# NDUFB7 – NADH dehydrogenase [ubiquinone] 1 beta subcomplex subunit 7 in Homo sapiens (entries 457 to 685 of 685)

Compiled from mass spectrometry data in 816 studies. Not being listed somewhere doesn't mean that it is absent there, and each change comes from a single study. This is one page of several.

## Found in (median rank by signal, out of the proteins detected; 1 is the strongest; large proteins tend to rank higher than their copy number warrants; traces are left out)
- LGG275 astrocytoma cells  no. 3500 of 5300 (1 study)
- AC16 cells  no. 3900 of 6500 (2 studies, 3300 to 4500)
- HFFF2 cells  no. 4000 of 6700 (1 study)
- thoracic aorta  no. 4000 of 6800 (1 study)
- iPSC-derived astrocytes (Homo sapiens with JC polyomavirus)  no. 4300 of 7600 (1 study)
- kidney tubular epithelial cells  no. 4700 of 9200 (1 study)
- Panc 10.05 cells  no. 3700 of 5500 (1 study)
- bronchial epithelial cells (Homo sapiens with Severe acute respiratory syndrome-related coronavirus)  no. 3600 of 5400 (1 study)
- embryoid bodies  no. 4200 of 7200 (1 study)
- HaCaT cells (Homo sapiens with Human alphaherpesvirus 1)  no. 3800 of 5800 (1 study)
- OE33 cells  no. 3700 of 5500 (1 study)
- LM2 cells  no. 4300 of 7400 (1 study)
- LPS141 cells  no. 4100 of 6600 (1 study)
- NB1 cells  no. 4600 of 8300 (2 studies, 3300 to 5800)
- RD cells  no. 4400 of 7700 (2 studies, 3000 to 5900)
- MM.1S cells  no. 4200 of 6800 (3 studies, 2600 to 5300)
- SK-N-BE(2) cells (Homo sapiens with Human alphaherpesvirus 3)  no. 3800 of 5600 (1 study)
- LP-1 cells  no. 4600 of 8100 (1 study)
- JeKo-1 cells  no. 3800 of 5500 (1 study)
- U1 cells (Homo sapiens with Human immunodeficiency virus 1)  no. 4100 of 6400 (1 study)
- SET-2 cells  no. 4000 of 5900 (1 study)
- hepatic stellate cells  no. 4200 of 6400 (1 study)
- A549 cells (Homo sapiens with Human adenovirus C serotype 5)  no. 3900 of 5600 (1 study)
- T-REx-293 cells  no. 4900 of 8900 (1 study)
- fibroblasts (Homo sapiens with human cytomegalovirus)  no. 4300 of 6600 (1 study)
- U-937 cells  no. 4100 of 6100 (4 studies, 1700 to 4200)
- OPM-2 cells  no. 4800 of 8100 (1 study)
- liver sinusoidal endothelial cells  no. 4500 of 6800 (1 study)
- pancreatic islets  no. 4500 of 6900 (1 study)
- BT-549 cells  no. 4500 of 7000 (3 studies, 1200 to 4700)
- JJN-3 cells  no. 5000 of 8400 (1 study)
- GP2d cells  no. 4300 of 6200 (1 study)
- cultured cancer cells  no. 5000 of 8300 (1 study)
- SW1463 cells  no. 5100 of 8600 (1 study)
- iPSC-derived retinal pigment epithelium  no. 4800 of 7600 (1 study)
- fibroblasts (Homo sapiens with Murine respirovirus)  no. 4800 of 7300 (1 study)
- Huh7 cells (Homo sapiens with MERS coronavirus)  no. 4600 of 6900 (1 study)
- medulloblastoma  no. 4800 of 7200 (1 study)
- TT cells  no. 5200 of 8100 (1 study)
- KYSE-270 cells  no. 5300 of 8300 (1 study)
- SU.86.86 cells  no. 5400 of 7900 (1 study)
- BT-20 cells  no. 5600 of 8100 (1 study)
- lymphoma cell lines  no. 6000 of 9100 (1 study)
- NCI-H929 cells  no. 5800 of 8500 (1 study)

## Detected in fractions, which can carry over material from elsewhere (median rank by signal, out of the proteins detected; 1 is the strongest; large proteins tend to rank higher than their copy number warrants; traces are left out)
- retina, RIPA buffer extract  no. 210 of 4600 (1 study)
- retina, lysis buffer extract  no. 270 of 4400 (1 study)
- HCT116 cells, mitochondria  no. 230 of 1900 (2 studies, 210 to 250)
- skeletal muscle, mitochondria-enriched fraction  no. 200 of 1100 (1 study)
- induced pluripotent stem cells, mitochondria-enriched membranes  no. 380 of 3300 (1 study)
- Jurkat cells, SMA-resistant membranes  no. 280 of 1500 (1 study)
- SH-SY5Y cells, cell surface  no. 380 of 2300 (1 study)
- HEK293 cells, mitochondria  no. 590 of 5200 (4 studies, 460 to 1800)
- HEK293 cells, exported nanoparticle-condensate complexes  no. 420 of 2500 (1 study)
- K562 cells, mitochondria  no. 520 of 3100 (1 study)
- angular gyrus, sarkosyl-insoluble fraction  no. 820 of 7500 (1 study)
- retinal pigment epithelium, mitochondria-enriched fraction  no. 700 of 4100 (1 study)
- glomerulus, cellular fraction  no. 530 of 2300 (1 study)
- kidney tubulointerstitium, cellular fraction  no. 510 of 2000 (1 study)
- SH-SY5Y cells, mitochondria  no. 620 of 3000 (1 study)
- umbilical vein endothelial cells, mitochondria  no. 640 of 2900 (1 study)
- myeloma plasma cells, cell surface  no. 540 of 2000 (1 study)
- K562 cells, mitochondria insoluble fraction  no. 620 of 2700 (1 study)
- HEK293T cells, mitochondria  no. 640 of 2800 (2 studies, 500 to 790)
- U2OS cells, mitochondria-enriched membranes  no. 770 of 3900 (1 study)
- hippocampus, RIPA buffer extract  no. 920 of 4200 (1 study)
- fibroblasts, mitochondria-enriched membranes  no. 840 of 3100 (1 study)
- cerebral cortex, microvessels  no. 1200 of 6100 (1 study)
- U2OS cells, chromatin  no. 880 of 3100 (1 study)
- iPSC-derived cardiac fibroblast matrix, decellularized extracellular matrix  no. 1200 of 5700 (1 study)
- MDA-MB-231 cells, nucleus  no. 1100 of 4600 (1 study)
- cerebral cortex, synaptoneurosomes  no. 1500 of 5400 (1 study)
- engineered vascular tissue, soluble extract  no. 1900 of 8100 (1 study)
- glioblastoma cells, mitochondria-associated membranes  no. 2000 of 7500 (1 study)

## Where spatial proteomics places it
- mitochondrion  U2OS cells, NCI-H1975 cells, NCI-H2009 cells, NCI-H727 cells, Flp-In 293 cells, MRC-5 cells, HFFF2 cells, fibroblasts, liver, HEK293 cells, SGBS adipocytes, THP-1 cells, iNeurons, iPSC-CMs, A549 cells

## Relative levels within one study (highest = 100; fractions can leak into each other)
- SK-BR-3 cells 100, LCC2 cells 76, MCF7 cells 74, HCC1569 cells 60, down to HCC1937 cells 47
- HL-60 cells 100, OCI-AML3 cells 96, EOL-1 cells 80, MOLM-13 cells 79, down to U-937 cells 18
- SK-MEL-3 cells 100, G-361 cells 93, SK-MEL-1 cells 82, SH-4 cells 77, down to RPMI-7951 cells 45
- foreskin fibroblasts 100, embryonic stem cells 50, 2102Ep cells 49
- HUVEC 100, iPSC-derived endothelial cells 28, induced pluripotent stem cells 25
- fractions of trophectoderm stem cells: nanovesicles 100, whole 30
- adipocytes 100, stromal vascular fraction 44, white adipose tissue 25
- HepG2 cells 100, HuH-1 cells 53, PLC/PRF/5 cells 53, HuH-6 cells 41, down to SNU-182 cells 19
- K562 cells 100, NCI-H2030 cells 95, SK-MEL-2 cells 91, A431 cells 90, down to LPS141 cells 41
- PANC-1 cells 100, AsPC-1 cells 77, HPAC cells 56, Panc 10.05 cells 49, down to MIA PaCa-2 cells 11
- HepG2 cells 100, HuH-1 cells 54, PLC/PRF/5 cells 53, Huh-6 cells 41, down to PH5CM-LTb1 cells 17
- fractions of neural stem cells: whole 100, cytosol 80, nucleus 46
- MCF10A cells 100, BT-549 cells 42, MDA-MB-231 cells 22
- fractions of MDA-MB-231 cells: motile vesicles 100, blebbisomes 59, large extracellular vesicles 22, small extracellular vesicles 1

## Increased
- human 1BR3-hTERT immortalized fibroblasts | 6 Gy irradiation (48 h) vs untreated, in PBRM1 knockout cells | 1.4x (n=2)
- human A375 melanoma cells | vemurafenib (24 h) vs untreated | 1.8x (n=3)
- human A549 lung adenocarcinoma cells | dexamethasone (1 µM, 48 h) vs untreated | 1.7x (n=4)
- human A549-ACE2 cells | DZNep vs vehicle, SARS-CoV-2 infected | 1.5x (n=4)
- human A549-ACE2 cells | tubercidin vs DMSO, SARS-CoV infected | quantified only in SARS-CoV tubercidin (n=4)
- human ASC/TERT1 adipose-derived mesenchymal stem cells carrying an empty vector | osteogenic induction for 14 days vs growth medium (day 0), mock control cells | 3.3x (n=3)
- human ASC/TERT1 adipose-derived mesenchymal stem cells carrying a control shRNA vector | osteogenic induction for 14 days vs growth medium (day 0), control shRNA cells | 3.7x (n=3)
- primary human brain astrocytes cultured from healthy cortical tissue | HIV-1 and SARS-CoV-2 co-infection vs mock | 1.4x (n=3)
- human bone marrow-derived mesenchymal stromal cells expanded in culture | adipogenic differentiation (14 days) vs undifferentiated | 4.2x (n=5)
- surgically resected breast tissue from patients with triple-negative breast cancer | triple-negative breast tumor vs matched adjacent non-tumor tissue | 1.5x (n=9)
- human CHLA-10 Ewing sarcoma cells with doxycycline-inducible EWSR1-FLI1 shRNA | doxycycline-induced EWSR1-FLI1 knockdown vs untreated | 1.9x (n=3)
- primary human intrahepatic cholangiocytes grown in culture | 3 µM Compound X (18 h) vs DMSO vehicle | 1.6x (n=3)
- 10-week cortical organoids differentiated from human induced pluripotent stem cells vs human induced pluripotent stem cells (UCLiOO017-A-1 line) | cortical organoids (IDMA medium) vs undifferentiated iPSCs | 3.9x (n=3)
- 10-week cortical organoids differentiated from human induced pluripotent stem cells vs human induced pluripotent stem cells (UCLiOO017-A-1 line) | cortical organoids (BrainPhys medium) vs undifferentiated iPSCs | 6.1x (n=3)
- human neural stem cells differentiated in culture for 14 days vs human neural stem cells in culture | 14 days of differentiation (PBS) vs undifferentiated | 1.5x (n=3)
- adipocytes differentiated in culture from stromal vascular fraction cells of human subcutaneous adipose tissue | rosiglitazone vs solvent control | 2.3x (n=7)
- human GSC456 glioblastoma stem cells | YRDC knockdown vs control knockdown, both in high threonine medium | 1.8x (n=4)
- human HEK293 cells | alternative oxidase expression vs none, in COX4I1/COX4I2 knockout cells | 3.8x (n=3, technical repeats)
- human HEK293 cells | alternative oxidase expression vs none, in COX6B1 knockout cells | 4.8x (n=3, technical repeats)
- human HEK293 cells | AOX expression in COX6B1 knockout vs COX6B1 knockout | 2x (n=3)
- differentiated human HepaRG hepatocyte-like cells | high-dose deoxynivalenol vs DMSO vehicle | 1.6x (n=4)
- human induced pluripotent stem cells undergoing hepatogenic differentiation | day 20 of HC3X differentiation vs day 0 undifferentiated | 1.5x (n=4)
- human Huh7 hepatoma cells | MERS-CoV infection (24 h) vs mock | 1.4x (n=3)
- NP-40-insoluble fraction of human IMR90 lung fibroblasts | replicative senescent vs proliferative | 1.9x (n=4)
- NP-40-insoluble fraction of human IMR90 lung fibroblasts | replicative senescent vs proliferative, both ATP-supplemented | 2x (n=4)
- proliferative early-passage human IMR90 lung fibroblasts | Inflachromene (5 days) vs untreated | 1.5x (n=3)
- H9 human embryonic stem cells differentiating into induced neurons by NGN2 induction | day 8 vs day 0 of neuronal differentiation | 2.2x (n=2)
- H9 human embryonic stem cells differentiating into induced neurons by NGN2 induction | day 10 vs day 0 of neuronal differentiation | 2.4x (n=2)
- H9 human embryonic stem cells differentiating into induced neurons by NGN2 induction | day 12 vs day 0 of neuronal differentiation | 2.4x (n=2)
- human iPSC-derived NGN2-induced glial-free excitatory neurons (igNeurons) differentiated from iPSCs | 9 days of differentiation vs undifferentiated iPSCs | 2.1x (n=3)
- human iPSC-derived NGN2-induced glial-free excitatory neurons (igNeurons) differentiated from iPSCs | day 21 vs day 15 of differentiation | 1.7x (n=3)
- human iPSC-derived NGN2-induced glial-free excitatory neurons (igNeurons) differentiated from iPSCs | day 40 neurons vs undifferentiated iPSCs | 3.6x (n=3)
- human iPSC-derived cells carrying doxycycline-inducible NGN2, cultured feeder-free | day 7 of neuronal induction vs undifferentiated iPSCs | 2x (n=3)
- human iPSC-derived cells carrying doxycycline-inducible NGN2, cultured feeder-free | day 14 of neuronal induction vs undifferentiated iPSCs | 2.8x (n=3)
- human iPSC-derived cardiomyocytes | day 60 vs day 5 of maturation, wild type | 2.7x (n=3)
- human iPSC-derived cardiomyocytes | day 60 vs day 5 of maturation, cTnC D65A mutant | 2.3x (n=3)
- human KOLF2.1J iPSCs differentiated into neurons in culture | day 7 of neuronal differentiation vs undifferentiated iPSCs | 1.8x (n=5)
- human KOLF2.1J iPSCs differentiated into neurons in culture | day 10 of neuronal differentiation vs undifferentiated iPSCs | 2.1x (n=5)
- human KOLF2.1J iPSCs differentiated into neurons in culture | day 14 of neuronal differentiation vs undifferentiated iPSCs | 2.5x (n=5)
- human KOLF2.1J iPSCs differentiated into neurons in culture | day 21 of neuronal differentiation vs undifferentiated iPSCs | 2.1x (n=5)
- human KOLF2.1J iPSCs differentiated into neurons in culture | day 28 of neuronal differentiation vs undifferentiated iPSCs | 2.2x (n=5)
- human NGN3-inducible iPSC-derived neurons (NGN3m line) differentiated in culture | day 5 vs day 0 of doxycycline-induced NGN3 differentiation | 2x (n=3)
- human NGN3-inducible iPSC-derived neurons (NGN3m line) differentiated in culture | day 5 vs day 3 of doxycycline-induced NGN3 differentiation | 2x (n=3)
- human Ff-I01 iPSCs differentiated into hepatocyte-like cells in 2D culture | day 11 of differentiation vs day 0 iPSCs | 1.6x (n=3)
- human Ff-I01 iPSCs differentiated into hepatocyte-like cells in 2D culture | day 13 of differentiation vs day 0 iPSCs | 2.1x (n=3)
- human Ff-I01 iPSCs differentiated into hepatocyte-like cells in 2D culture | day 17 of differentiation vs day 0 iPSCs | 2.3x (n=2)
- human Ff-I01 iPSCs differentiated into hepatocyte-like cells in 2D culture | day 21 of differentiation vs day 0 iPSCs | 1.7x (n=3)
- human Jurkat T cells | activation for 18 h vs unstimulated | 1.7x (n=3)
- human K029A melanoma cells | chronic BRAF-inhibitor resistant vs parental, both DMSO-treated | 1.6x (n=3)
- immortalized human KM155C25 skeletal muscle satellite cells | differentiation day 2 (48 h) vs proliferating myoblasts (day -1) | 1.3x (n=3)
- immortalized human KM155C25 skeletal muscle satellite cells | differentiation day 3 (72 h) vs proliferating myoblasts (day -1) | 1.4x (n=3)
- immortalized human KM155C25 skeletal muscle satellite cells | differentiation day 4 (96 h) vs proliferating myoblasts (day -1) | 1.4x (n=3)
- fresh-frozen tumour tissue from patients with liver or bile duct cancers | hepatocellular carcinoma vs intrahepatic cholangiocarcinoma on normal liver | 1.8x (n=6)
- human MDA-MB-231 breast cancer cells | palbociclib (7 days) vs DMSO, in serum-containing medium | 1.5x (n=2)
- human MDA-MB-231 breast cancer cells | palbociclib (7 days) vs DMSO, serum-free medium for the last 24 h | 1.6x (n=3)
- pancreatic cells differentiated in vitro from human embryonic stem cell line HUES8 | day 59 duct-like organoids vs day 13 pancreatic progenitors | 1.9x (n=3)
- orthotopic tumours from human LNCaP prostate cancer cells grown in the prostate of male nude mice | castration-resistant LNCaP-AI vs hormone-naive LNCaP tumours | 6.6x (n=3)
- human SH-SY5Y neuroblastoma cells | retinoic acid (7 days) vs vehicle | 2x (n=3)
- human SH-SY5Y neuroblastoma cells | retinoic acid in 10% FBS for 6 days vs undifferentiated | 3.1x (n=3)
- human SH-SY5Y neuroblastoma cells | retinoic acid then retinoic acid plus TPA in 10% FBS for 6 days vs undifferentiated | 1.6x (n=3)
- human SH-SY5Y neuroblastoma cells | retinoic acid in 3% FBS for 6 days vs undifferentiated | 2.8x (n=3)
- intact dorsal forebrain-enriched telencephalic organoids grown from human H9 embryonic stem cells | day 60 vs day 40 | 1.3x (n=3)
- PMA-differentiated human THP-1 macrophages vs human THP-1 cells | PMA-differentiated M0 macrophages vs undifferentiated THP-1 monocytes | 1.9x (n=3)

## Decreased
- human A673 Ewing sarcoma cells with doxycycline-inducible EWSR1-FLI1 shRNA | doxycycline-induced EWSR1-FLI1 knockdown vs untreated | 1.5x (n=3)
- adrenal gland tissue from children | adrenocortical tumour vs normal adrenal tissue | 2.2x (n=32)
- human acute myeloid leukaemia cells | TGS1 knockdown vs control shRNA | 1.6x (n=3)
- primary B cells isolated from human peripheral blood and cultured | EBV infection (2 days) vs uninfected | 1.3x (n=3)
- primary B cells isolated from human peripheral blood and cultured | EBV infection (4 days) vs uninfected | 1.3x (n=3)
- human BT-549 breast cancer cells vs human MCF-10A breast epithelial cells | BT-549 triple-negative breast cancer cells vs non-tumorigenic MCF-10A cells | 2.3x (n=9)
- cultured human cancer cells | IMT1 (48 h) vs untreated | 1.9x (n=5)
- cultured human cancer cells | IMT1 (96 h) vs untreated | 3.2x (n=5)
- engineered cardiac microtissues from human embryonic stem cell-derived cardiomyocytes and fibroblasts | hESC-macrophage engraftment vs no macrophages, day 3 | 1.9x (n=7)
- human cerebral organoids derived from stem cells | day 43 vs day 0 of differentiation | 1.5x (n=4)
- human cerebral organoids derived from stem cells | day 70 vs day 0 of differentiation | 1.4x (n=4)
- human cerebral organoids derived from stem cells | day 120 vs day 0 of differentiation | 1.5x (n=4)
- extracellular vesicles isolated from the interstitium of human colon tissue | colon tumour vs non-tumour mucosa | 1.9x (n=10)
- colon tissue from colorectal cancer patients | colorectal cancer tumor vs adjacent normal tissue | 1.5x (n=45)
- left ventricular heart tissue of humans | Barth syndrome vs non-failing donors | 4.1x (n=13)
- human HEK293 Flp-In T-REx cells | ATP5MG-tFT expression vs no fusion protein | 1.5x (n=4)
- mitochondria isolated from human HEK293 cells | GTPBP8 knockout vs wild type | 6.2x (n=3)
- human HEK293 cells | MFN2 knockout vs wild type | 1.7x (n=5)
- human HEK293 cells | COX6B1 knockout vs wild type | 3.1x (n=3)
- human HEK293 cells | ATP5F1B knockout vs wild type | 4.4x (n=3)
- human HEK293 cells | SDHA knockout vs control | 3.3x (n=3)
- mitochondria isolated from human HEK293T cells | CRISTA (SMIM26) knockout vs scramble control | 2x (n=4)
- human HEK293T cells | DMAC1 knockout vs wild type | quantified only in wild type (n=3)
- human HEK293T cells | NDUFAF1 knockout vs wild type | 1.8x (n=3)
- human HEK293T cells | NDUFAF4 knockout vs wild type | 2x (n=3)
- human HEK293T cells | NDUFB10 knockout vs wild type | quantified only in wild type (n=3); this study has 2 more such comparisons
- immature hepatocytes (day 16 of differentiation) derived from human embryonic stem cells | HNF4A DNA-binding domain deletion vs wild type, at day 16 | 2.1x (n=4)
- human JeKo-1 mantle cell lymphoma cells with CRISPR activation | RNF19B activation vs non-targeting control, both after CTL019 CAR-T cells | 1.6x (n=3)
- adjacent non-tumour kidney tissue from patients with chromophobe renal cell carcinoma | chromophobe renal cell carcinoma tumour vs adjacent healthy kidney tissue | 3.1x (n=10)
- kidney organoids differentiated from human induced pluripotent stem cells | day 34 vs day 22 of differentiation | 1.6x (n=3)
- liver tissue from patients with hepatocellular carcinoma | hepatocellular carcinoma tumor vs adjacent non-tumor tissue | 3.4x (n=124)
- human MDA-MB-231 triple-negative breast cancer cells | TR-57 (150 nM, 48 h) vs DMSO vehicle | 2.5x (n=11)
- human MDA-MB-231 breast cancer cells vs human MCF-10A breast epithelial cells | MDA-MB-231 triple-negative breast cancer cells vs non-tumorigenic MCF-10A cells | 4.5x (n=9)
- human MHH-ES-1 Ewing sarcoma cells with doxycycline-inducible EWSR1-FLI1 shRNA | doxycycline-induced EWSR1-FLI1 knockdown vs untreated | 1.6x (n=3)
- human high-grade serous ovarian cancer cells | BCL2 inhibitor (72 h) vs DMSO | 4.9x (n=3)
- human RD-ES Ewing sarcoma cells with doxycycline-inducible EWSR1-FLI1 shRNA | doxycycline-induced EWSR1-FLI1 knockdown vs untreated | 2x (n=3)
- human induced pluripotent stem cell-derived retinal pigment epithelium monolayers | 48 h after enzymatic dissociation vs undissociated monolayer | 1.4x (n=3)
- human SH-SY5Y neuroblastoma cells | differentiation for 10 days vs undifferentiated, wild type | 1.9x (n=3)
- human SW1222 colorectal cancer cells | hypoxia vs normoxia, both at pH 7.4 | 1.6x (n=3)
- human U251 glioblastoma cells under continuous temozolomide treatment | temozolomide for 21 days vs untreated | 2.1x (n=5)
- chromatin fraction of human U2OS cells | H2O2 (60 min) vs untreated | 2.2x (n=4)
- human UM-Chor1 chordoma cells expressing Cas9 | TBXT-inhibiting DARPin D4 vs control DARPin E3_5, both with IGFBP3 knockout | 1.7x (n=3)
- human WERI-RB1 retinoblastoma cells | etoposide-resistant WERI-ETOR vs parental WERI-RB1 | 2x (n=5)

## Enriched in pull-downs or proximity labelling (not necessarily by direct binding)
- anti-FLAG pull-downs from human cultured cells | TMEM126A-Flag pull-down vs wild-type control, digitonin | 10x (n=3)
- streptavidin pull-downs of mitochondrial fractions from human cultured cells expressing TurboID (BF) fusions | NDUFA9 pull-down vs mitochondrial-targeted control, empty vector, DMSO | 5.7x (n=3)
- anti-FLAG pull-downs from human HEK293 cells | FLAG-SFXN4 pull-down vs control pull-down | 4x (n=3)
- anti-FLAG pull-downs from human HEK293 cells | COX4-FLAG pull-down vs untagged control | 2.7x (n=3)
- GFP-Trap pull-downs from human HEK293 cells overexpressing EGFP-tagged constructs | EGFP-MAST1 truncation mast27 pull-down vs EGFP alone | 9.1x (n=3)
- GFP-Trap pull-downs from human HEK293 cells overexpressing EGFP-tagged constructs | EGFP-MAST1 truncation mast116 pull-down vs EGFP alone | 14x (n=3)
- GFP-Trap pull-downs from human HEK293 cells overexpressing EGFP-tagged constructs | EGFP-MAST1 truncation mast168 pull-down vs EGFP alone | 12x (n=3)
- anti-FLAG pull-downs from human HEK293T cells | NDUFAB1-FLAG pull-down vs wild-type control pull-down | 5.1x (n=3)
- probe-labelled, click-enriched proteins from human HEK293T cells overexpressing ZDHHC7 | ZDHHC7(L57G) vs wild-type ZDHHC7, both labelled with 20-Bz probe | 2.3x (n=4)
- anti-His pull-downs from human HEK293T Flp-In T-REx cells after DSP cross-linking and digitonin lysis | AFG3L2-His pull-down vs cells without His-tagged bait | 4.9x (n=4)
- anti-His pull-downs from human HEK293T Flp-In T-REx cells after DSP cross-linking and digitonin lysis | AFG3L2 E408Q-His pull-down vs cells without His-tagged bait | 5.7x (n=4)
- human Group 3 medulloblastoma cells | NDP52 IP vs control IP, both irradiated | 2.1x (n=3)
- APEX2 proximity-labelling streptavidin pull-downs from human U2OS Flp-In T-REx cells expressing mitochondria-anchored FRB-FIS1 | APEX2-ULK1-K46I vs APEX2 alone, both tethered to mitochondria | 3.9x (n=3)

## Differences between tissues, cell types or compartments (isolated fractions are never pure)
- Homo sapiens | embryonal carcinoma cells vs foreskin fibroblasts | 1.9x lower (n=3)
- Homo sapiens | primary adipocytes vs stromal vascular fraction | 2.3x higher (n=7)
- extracellular vesicles isolated by density gradient from postmortem brain tissue of individuals with Alzheimer's disease | density fraction 7 (mitochondria-enriched EVs) vs fraction 4 (endo-lysosomal-enriched EVs) | 8x higher (n=8)
- Homo sapiens CD4+ T cells | membrane/organelle fraction vs cytosol, resting cells | 4.8x higher (n=3)
- Homo sapiens | embryonic stem cells vs foreskin fibroblasts | 2x lower (n=3)
- Homo sapiens HEK293F cells | nuclear fraction vs cytoplasmic fraction | 7.7x higher (n=4)
- Homo sapiens | hepatic stellate cells vs hepatocytes | 5x lower (n=3)
- Homo sapiens | HepG2 cells vs PH5CH hepatocytes | 4.9x higher (n=3)
- Homo sapiens | HLE cells vs PH5CH hepatocytes | 1.7x higher (n=3)
- Homo sapiens | HUVECs vs iPSCs | 3x higher (n=3)
- Homo sapiens | liver sinusoidal endothelial cells vs hepatocytes | 9x lower (n=3)
- extracellular vesicles from human MDA-MB-231 breast cancer cells | MoVes vs small EVs | 880x higher (n=3)
- human neural stem cells | nucleus vs whole cell input | 2.2x lower (n=4)
- human neural stem cells | nucleus vs cytosol | 1.7x lower (n=4)
- Homo sapiens | hSYN1::dTomato+ neurons vs SOX2::EGFP+ progenitors at day 40 | 1.6x higher (n=3)
- Homo sapiens | hSYN1::dTomato+ neurons vs SOX2::EGFP+ progenitors at day 60 | 1.4x higher (n=3)
- Homo sapiens | SCC-25 cells vs HSC-6 cells | 1.6x lower (n=3)
- Homo sapiens skeletal muscle | type II vs type I fibers, before training | 1.6x lower (n=12)
- Homo sapiens | skull vs pelvis | 1.5x lower (n=15)
- laser-microdissected formalin-fixed post-mortem human brain tissue | white matter vs cortex in control brain | 2.8x lower (n=3)

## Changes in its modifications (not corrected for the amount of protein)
- S73 phosphorylation (P17568): human A549 cells | HBSS starvation (1 h) vs fed DMEM | 2.6x lower (n=6)
- S73 phosphorylation (P17568): human BL-2 Burkitt lymphoma cells | 30 min anti-IgM stimulation vs unstimulated, both with DMSO solvent | 2x higher (n=2)